Title: Saccharomyces cerevisiae Tubulin gamma chain (TUB4) [P53378]

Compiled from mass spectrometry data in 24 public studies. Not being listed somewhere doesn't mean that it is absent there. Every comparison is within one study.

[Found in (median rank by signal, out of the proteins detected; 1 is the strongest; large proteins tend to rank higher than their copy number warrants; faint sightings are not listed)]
cultured cells [rank 2200 of 3900 (21 studies, middle half 1900 to 2600)]

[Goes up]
10 h vs 0 h in sporulation medium [diploid SK1 budding yeast cells]: 2.1-fold (n=3)

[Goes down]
rpn4 deletion vs wild type, both untreated [wild-type Saccharomyces cerevisiae cells grown in SCD medium]: 1.6-fold (n=4)
prior heat shock vs no heat shock, 1 h glucose starvation [haploid Saccharomyces cerevisiae cells grown in SCD medium]: 1.5-fold (n=4)

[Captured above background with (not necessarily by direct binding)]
Tom6 wild-type trap-peptide pull-down vs cysteine-blocked control beads [pull-downs with peptide-coupled SulfoLink beads from cytosolic fractions of Saccharomyces cerevisiae grown on glycerol medium]: quantified only in Tom6 wt peptide (n=3)